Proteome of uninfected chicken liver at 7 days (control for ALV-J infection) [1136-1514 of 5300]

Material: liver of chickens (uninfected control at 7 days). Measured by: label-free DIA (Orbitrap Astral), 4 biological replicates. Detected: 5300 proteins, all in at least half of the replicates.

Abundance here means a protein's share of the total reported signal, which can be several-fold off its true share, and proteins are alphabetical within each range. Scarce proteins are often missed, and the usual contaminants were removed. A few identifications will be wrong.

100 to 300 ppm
symbol	description
A0A8V0X119	Histone-glutamine methyltransferase
A0A8V0Y1R2	H/ACA ribonucleoprotein complex subunit 2
A0A8V0YNQ4	Copper transport protein ATOX1
A0A8V0ZIN8	Coenzyme A synthase
ABCB1	ATP binding cassette subfamily B member 1
ABCB11	ATP binding cassette subfamily B member 11
ABCB8	Mitochondrial potassium channel ATP-binding subunit
ABCC13	Multidrug resistance-associated protein 1-like
ACADSB	Short/branched chain specific acyl-CoA dehydrogenase, mitochondrial
ACOT8	palmitoyl-CoA hydrolase
ACSBG2	Long-chain-fatty-acid--CoA ligase ACSBG2
ACSF2	Medium-chain acyl-CoA ligase ACSF2, mitochondrial
ACSM3	medium-chain acyl-CoA ligase
ACTR1A	Alpha-centractin
AGXT2	Alanine--glyoxylate aminotransferase 2, mitochondrial
AHSA1	Activator of HSP90 ATPase activity 1
AKR1B1	Aldo-keto reductase family 1 member B1
ALDOC	Fructose-bisphosphate aldolase
ALG1	Beta-1,4-mannosyltransferase
AMDHD1	Probable imidazolonepropionase
ANKFY1	Ankyrin repeat and FYVE domain containing 1
AOC3	Amine oxidase
AP1G1	AP-1 complex subunit gamma
AP1M1	AP-1 complex subunit mu-1
AP2S1	AP complex subunit sigma
AP3D1	Adaptor related protein complex 3 subunit delta 1
APIP	Methylthioribulose-1-phosphate dehydratase
ARF6	ADP-ribosylation factor 6
ARL1	ADP-ribosylation factor-like protein 1
ARL8B	ADP ribosylation factor like GTPase 8B
ARMT1	Sugar phosphate phosphatase
ARSB	Arylsulfatase B
ASAH1	Acid ceramidase
ASPH	Aspartate beta-hydroxylase
ATAD3B	ATPase family AAA domain containing 3A
ATP6V0D1	V-type proton ATPase subunit
ATP6V1B2	Vacuolar proton pump subunit B
ATP6V1E1	ATPase H+ transporting V1 subunit E1
ATP6V1G1	V-type proton ATPase subunit G
ATRX	ATP-dependent helicase ATRX
BAIAP2L1	BAI1 associated protein 2 like 1
BCKDHA	2-oxoisovalerate dehydrogenase subunit alpha
BG1	BG-like antigen 1
BST1	ADP-ribosyl cyclase/cyclic ADP-ribose hydrolase
BTF3L4	Transcription factor BTF3 homolog 4
BZW1	eIF5-mimic protein 2
C1orf131	Chromosome 1 open reading frame 131
CAPRIN1	Cell cycle associated protein 1
CAPZA1	F-actin-capping protein subunit alpha-1
CASP7	Caspase-7
CCM2	CCM2 scaffolding protein
CD163L	CD163 molecule like 1
CDA	Cytidine deaminase
CDC37	Hsp90 co-chaperone Cdc37
CDK18	Cyclin dependent kinase 18
CERS2	Ceramide synthase 2
CG-1B	Beta-galactoside-binding lectin
CHCHD2	Coiled-coil-helix-coiled-coil-helix domain containing 2
CHCHD4	Coiled-coil-helix-coiled-coil-helix domain containing 4
CIAPIN1	Anamorsin
CLIC2	Chloride intracellular channel protein
CLIC4	Chloride intracellular channel 4
CLINT1	Clathrin interactor 1
CLUH	Clustered mitochondria protein homolog
CNN3	Calponin
CNPY3	Canopy FGF signaling regulator 3
COL1A1	Collagen alpha-1(I) chain
COL1A2	Collagen alpha-2(I) chain
COL4A1	Collagen type IV alpha 1 chain
COL6A1	Collagen alpha-1(VI) chain
COL6A2	Collagen alpha-2(VI) chain
COL6A3	Collagen alpha-3(VI) chain
COPE	Coatomer subunit epsilon
COQ8A	Atypical kinase COQ8A, mitochondrial
COQ9	Ubiquinone biosynthesis protein
CORO1C	Coronin
CPNE1	Copine 1
CPSF2	Cleavage and polyadenylation specificity factor subunit 2
CSE1L	Exportin-2
CTBPL	C-terminal binding protein-like
CTSH	Pro-cathepsin H
CYP1A5	Cytochrome P450 1A5
CYP2W2	Cytochrome P450 family 2 subfamily W member 1
DDX1	ATP-dependent RNA helicase DDX1
DDX42	ATP-dependent RNA helicase DDX42
DERL1	Derlin
DES	Desmin
DHCR24	24-dehydrocholesterol reductase
DHCR7	7-dehydrocholesterol reductase
DHODH	Dihydroorotate dehydrogenase (quinone), mitochondrial
DHRS3	Dehydrogenase/reductase 3
DHTKD1	2-oxoadipate dehydrogenase complex component E1
DKC1	H/ACA ribonucleoprotein complex subunit DKC1
DNAJB11	DnaJ homolog subfamily B member 11
DNAJC10	DnaJ homolog subfamily C member 10
DNM1	dynamin GTPase
DPYD	Dihydropyrimidine dehydrogenase
DYNC1I2	Dynein cytoplasmic 1 intermediate chain 2
EIF1AX	Eukaryotic translation initiation factor 4C
EIF2A	Eukaryotic translation initiation factor 2A
EIF2B	Eukaryotic translation initiation factor 2 subunit 2
EIF3B	Eukaryotic translation initiation factor 3 subunit B
EIF3E	Eukaryotic translation initiation factor 3 subunit E
EIF3F	Eukaryotic translation initiation factor 3 subunit F
EIF3H	Eukaryotic translation initiation factor 3 subunit H
EIF3L	Eukaryotic translation initiation factor 3 subunit L
EIF4A3	Eukaryotic initiation factor 4A-III
EIF4B	Eukaryotic translation initiation factor 4B
EIF4G2	Eukaryotic translation initiation factor 4 gamma 2
ELOVL5	Elongation of very long chain fatty acids protein 5
EPB41	Protein 4.1
EPB41L2	Erythrocyte membrane protein band 4.1 like 2
EPS15	Epidermal growth factor receptor pathway substrate 15
EPS8L2	EPS8 like 2
ERGIC1	Endoplasmic reticulum-Golgi intermediate compartment protein
ERLIN2	ER lipid raft associated 2
F2	Prothrombin
FAM210A	Protein FAM210A
FAM98A	Family with sequence similarity 98 member A
FARSA	Phenylalanine--tRNA ligase alpha subunit
FDXR	NADPH:adrenodoxin oxidoreductase, mitochondrial
FETUB	Fetuin B
FKBP8	peptidylprolyl isomerase
FSCN1	Fascin
FTL	Ferritin
FUBP1	Far upstream element binding protein 1
G6PC	glucose-6-phosphatase
GALK2	Galactokinase 2
GLRX	Glutaredoxin-1
GLYCTK	Glycerate kinase
GMFB	Glia maturation factor
GMPPB	GDP-mannose pyrophosphorylase B
GNB1L	G protein subunit beta 1 like
GRSF1	G-rich RNA sequence binding factor 1
HACD3	Very-long-chain (3R)-3-hydroxyacyl-CoA dehydratase
HACL1	2-hydroxyacyl-CoA lyase
HARS1	histidine--tRNA ligase
HIGD1C	HIG1 hypoxia inducible domain family member 1C
HINT1	Histidine triad nucleotide binding protein 2
HINT2	Adenosine 5'-monophosphoramidase HINT1
HP1BP3	Heterochromatin protein 1-binding protein 3
HSPA4	Heat shock 70 kDa protein 4
HSPA4L	Heat shock protein family A (Hsp70) member 4 like
HSPG2	Heparan sulfate proteoglycan 2
ILF2	Interleukin enhancer binding factor 2
IPO7	Importin 7
ITGB1	Integrin beta-1
IVD	Isovaleryl-CoA dehydrogenase, mitochondrial
IYD	iodotyrosine deiodinase
KIF21A	Kinesin family member 21A
KIF5B	Kinesin-like protein
KMO	Kynurenine 3-monooxygenase
KNG1	Kininogen 1
KPNA4	Importin subunit alpha
LACTB2	Endoribonuclease LACTB2
LARS	leucine--tRNA ligase
LBR	Delta(14)-sterol reductase LBR
LGALS8	Galectin
LGMN	Legumain
LMF2	Lipase maturation factor 2
LMNB1	Lamin-B1
LOC100859276	RNA binding motif protein 4B
LOC101748650	Thyroid hormone responsive spot 14 beta
LOC101748756	Ryanodine receptor 1
LOC112529982	t-SNARE coiled-coil homology domain-containing protein
LOC121107538	Large ribosomal subunit protein bL9m
LOC121109235	Thymidine phosphorylase
LOC415664	C-factor
LOC422154	START domain-containing protein 10
LOC772071	Phosphatidylinositol-binding clathrin assembly protein
LOC776719	H(+)-transporting two-sector ATPase
LPCAT3	Lysophospholipid acyltransferase 5
LRP1	Low-density lipoprotein receptor-related protein 1
LRRC47	Leucine rich repeat containing 47
LSM8	U6 snRNA-associated Sm-like protein LSm8
LTA4H	Leukotriene A(4) hydrolase
LYPLA1	Acyl-protein thioesterase 1
MACROH2A1	Core histone macro-H2A.1
MAGT1	Dolichyl-diphosphooligosaccharide--protein glycosyltransferase subunit MAGT1
MAP4	Microtubule-associated protein
MAPK3	Mitogen-activated protein kinase
MAPKAPK2	non-specific serine/threonine protein kinase
MAPRE1	Microtubule-associated protein RP/EB family member 1
MATR3	Matrin 3
MBP	Myelin basic protein
MCEE	Methylmalonyl-CoA epimerase
MED14	Mediator of RNA polymerase II transcription subunit 14
mesd	LRP chaperone MESD
METTL3	mRNA m(6)A methyltransferase
MGAT2	Alpha-1,6-mannosyl-glycoprotein 2-beta-N-acetylglucosaminyltransferase
MGLL	Monoglyceride lipase
MOV10	Putative helicase MOV-10
MRPL10	Large ribosomal subunit protein uL10m
MRPL13	Mitochondrial ribosomal protein L13
MRPL15	Large ribosomal subunit protein uL15m
MRPL23	Large ribosomal subunit protein uL23m
MRPL27	Mitochondrial ribosomal protein L27
MRPL46	Large ribosomal subunit protein mL46
MRPL57	18 kDa Sin3-associated polypeptide
MRPS23	Mitochondrial ribosomal protein S23
MT-ND1	NADH-ubiquinone oxidoreductase chain 1
MTHFS	5-formyltetrahydrofolate cyclo-ligase
MTPN	Myotrophin
MTX2	Metaxin 2
MUT	Methylmalonyl-CoA mutase, mitochondrial
MYCBP	MYC binding protein
MYL4	Myosin, light chain 4, alkali
Mylk	Myosin light chain kinase, smooth muscle
MYO1B	Myosin IB
MYO1C	Unconventional myosin-Ic
MYOF	Myoferlin
NAP1L1	Nucleosome assembly protein 1 like 1
NAXD	ATP-dependent (S)-NAD(P)H-hydrate dehydratase
NCLN	BOS complex subunit NCLN
NDUFAF7	Protein arginine methyltransferase NDUFAF7
NDUFV3	NADH:ubiquinone oxidoreductase subunit V3
NEDD8	Ubiquitin-like protein NEDD8
NEU3	Signal peptidase complex subunit 2
NIT1	CN hydrolase domain-containing protein
NRAS	GTPase NRas
NT5C3B	7-methylguanosine phosphate-specific 5'-nucleotidase
NUBP2	Cytosolic Fe-S cluster assembly factor NUBP2
NUDC	Nuclear migration protein nudC
NUDT1	Oxidized purine nucleoside triphosphate hydrolase
NUFIP1	NUFIP1, FMR1 interacting protein 1
OARD1	O-acyl-ADP-ribose deacylase 1
OAT	Ornithine aminotransferase
OCIAD2	OCIA domain-containing protein 1
OPA3	Outer mitochondrial membrane lipid metabolism regulator OPA3
OTUB1	ubiquitinyl hydrolase 1
P00789	Calpain-1 catalytic subunit
P02259	Histone H5
PAFAH1B2	Platelet-activating factor acetylhydrolase IB subunit alpha2
PAIP1	Poly(A) binding protein interacting protein 1
PAOX	Polyamine oxidase
PARP1	Poly [ADP-ribose] polymerase 1
PCYOX1	Prenylcysteine oxidase 1
PDCD6IP	Programmed cell death 6 interacting protein
PDLIM5	PDZ and LIM domain 5
PGAM5	Serine/threonine-protein phosphatase PGAM5, mitochondrial
PGP	Glycerol-3-phosphate phosphatase
PGRMC2	Progesterone receptor membrane component 2
PHACTR4	Phosphatase and actin regulator 4
PHKB	Phosphorylase b kinase regulatory subunit
PLA2R1	Secretory phospholipase A2 receptor
PM5	Prealbumin-like fold domain-containing protein
PMM2	Phosphomannomutase
PMPCB	Mitochondrial-processing peptidase subunit beta
PMVK	Phosphomevalonate kinase
PPIE	Peptidyl-prolyl cis-trans isomerase E
PPP1CA	Serine/threonine-protein phosphatase
PPP1CB	Serine/threonine-protein phosphatase PP1-beta catalytic subunit
PRELP	Proline and arginine rich end leucine rich repeat protein
PRKAR1A	cAMP-dependent protein kinase type I-alpha regulatory subunit
PRPF8	Pre-mRNA processing factor 8
PSMA2	Proteasome subunit alpha 2
PSMA5	Proteasome subunit alpha type
PSMB2	Proteasome subunit beta
PSMB3	Proteasome subunit beta type-3
PSMB4	Proteasome subunit beta
PSMD1	26S proteasome non-ATPase regulatory subunit 1
PSMD11	26S proteasome non-ATPase regulatory subunit 11
PSMD12	Proteasome 26S subunit, non-ATPase 12
PSMD14	Proteasome 26S subunit, non-ATPase 14
PSMD2	26S proteasome non-ATPase regulatory subunit 2
PSMD3	Proteasome 26S subunit, non-ATPase 3
PSMD7	Proteasome 26S subunit, non-ATPase 7
PSMF1	Proteasome inhibitor PI31 subunit
PSMG1	Proteasome assembly chaperone 1
PSPC1	Paraspeckle component 1
PTBP1	Polypyrimidine tract-binding protein 1
PTER	Phosphotriesterase-related protein
PTGES2	Prostaglandin E synthase 2
PTPA	Serine/threonine-protein phosphatase 2A activator
PUM1	Pumilio homolog 1
PWP2	PWP2 small subunit processome component
PXN	Paxillin
QARS	glutamine--tRNA ligase
QTRT2	Queuine tRNA-ribosyltransferase accessory subunit 2
RAB4A	Ras-related protein Rab-4
RAD23B	UV excision repair protein RAD23
RALB	small monomeric GTPase
RANBP1	RAN binding protein 1
RARS	Arginine--tRNA ligase, cytoplasmic
RBBP4	Histone-binding protein RBBP4
RBM12	RNA binding motif protein 12
RBM3	Cold-inducible RNA-binding protein
RBMXL1	RNA binding motif protein, X-linked like 1
RHOT1	Mitochondrial Rho GTPase 1
RSU1	Ras suppressor protein 1
RTCB	RNA-splicing ligase RtcB homolog
RTN4	Reticulon
RUVBL1	RuvB-like helicase
RXRA	Retinoic acid receptor RXR
SACM1L	phosphatidylinositol-3-phosphatase
SAE1	SUMO-activating enzyme subunit 1
SAR1A	Small COPII coat GTPase SAR1A
SARNP	SAP domain containing ribonucleoprotein
SCO2	Synthesis of cytochrome C oxidase 2
SDHD	Succinate dehydrogenase [ubiquinone] cytochrome b small subunit, mitochondrial
SEC11A	Signal peptidase complex catalytic subunit SEC11A
SEC24A	SEC24 homolog A, COPII coat complex component
SEC24D	SEC24 homolog D, COPII coat complex component
SEC61B	Sec61 translocon beta subunit
SEPHS1	Selenide, water dikinase 1
SEPTIN11	Septin-11
SF3B3	Splicing factor 3B subunit 3
SGTA	Small glutamine rich tetratricopeptide repeat containing alpha
SH3GL1	Endophilin-A2
SH3GLB1	Endophilin-B1
SH3PXD2B	SH3 and PX domains 2B
SIRT3	Sirtuin 3
SLIRP	SRA stem-loop interacting RNA binding protein
SMAD3	Mothers against decapentaplegic homolog 3
SMC3	Structural maintenance of chromosomes protein
SNAP23	Synaptosomal-associated protein
SNRPA1	Small nuclear ribonucleoprotein A'
SPP2	Secreted phosphoprotein 24
SRP68	Signal recognition particle subunit SRP68
SRPRA	SRP receptor alpha subunit
SRSF11	Serine and arginine rich splicing factor 11
SRSF2	Serine/arginine-rich splicing factor 2
SRSF7L	Serine and arginine rich splicing factor 7 like
SSB	Sjogren syndrome antigen B
STRN3	Striatin 3
STX7	Syntaxin-7
SUMO2	Small ubiquitin-related modifier 2
SYNCRIP	Synaptotagmin binding cytoplasmic RNA interacting protein
TAF15	TATA-box binding protein associated factor 15
TBC1D15	TBC1 domain family member 15
TBRG4	FAST kinase domain-containing protein 4
TFAM	Transcription factor A, mitochondrial
THNSL2	Threonine synthase-like 2
TIMM44	Mitochondrial import inner membrane translocase subunit TIM44
TINAG	Tubulointerstitial nephritis antigen
TLN1	Talin-1
TLN2	Talin 2
TMED5	Transmembrane emp24 domain-containing protein 5
TMEM11	Transmembrane protein 11, mitochondrial
TMEM33	Transmembrane protein 33
TNC	Tenascin
TPP1	Tripeptidyl-peptidase 1
TPPP	Tubulin polymerization promoting protein
TXNL1	Uncharacterized protein
U2AF1	U2 small nuclear RNA auxiliary factor 1
UAP1	UDP-N-acetylglucosamine pyrophosphorylase 1
UBE2I	SUMO-conjugating enzyme UBC9
UBE2K	E2 ubiquitin-conjugating enzyme
UBE2M	E2 NEDD8-conjugating enzyme
UBQLN1	Ubiquilin 1
UCHL3	Ubiquitin carboxyl-terminal hydrolase
UCHL5	Ubiquitin carboxyl-terminal hydrolase
UFC1	Ubiquitin-fold modifier-conjugating enzyme 1
UFM1	Ubiquitin-fold modifier 1
UMPS	Uridine 5'-monophosphate synthase
UROD	Uroporphyrinogen decarboxylase
USP14	Ubiquitin carboxyl-terminal hydrolase 14
UTP15	U3 small nucleolar RNA-associated protein 15 homolog
VAT1	Vesicle amine transport 1
VDAC3	Voltage-dependent anion-selective channel protein 3
VPS29	Vacuolar protein sorting-associated protein 29
WDR26	WD repeat-containing protein 26
XPNPEP1	X-prolyl aminopeptidase 1
XPO7	Exportin-7
YARS2	Tyrosine--tRNA ligase
YEATS2	YEATS domain containing 2
ZNF207	Zinc finger protein 207

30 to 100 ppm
gene_name	protein
A0A8V0ZCF9	Synaptojanin 2 binding protein
CARS1	Cysteine--tRNA ligase, cytoplasmic
FARSB	Phenylalanine--tRNA ligase beta subunit
GADD45GIP1	Large ribosomal subunit protein mL64
LOC107051449	Beta-arrestin-1
MSRA	peptide-methionine (S)-S-oxide reductase
OSTF1	Osteoclast-stimulating factor 1
RBMXL3	Heterogeneous nuclear ribonucleoprotein A0
RMDN2	Regulator of microtubule dynamics protein 2
SRP72	Signal recognition particle subunit SRP72
STAU1	Staufen double-stranded RNA binding protein 1
UFL1	E3 UFM1-protein ligase 1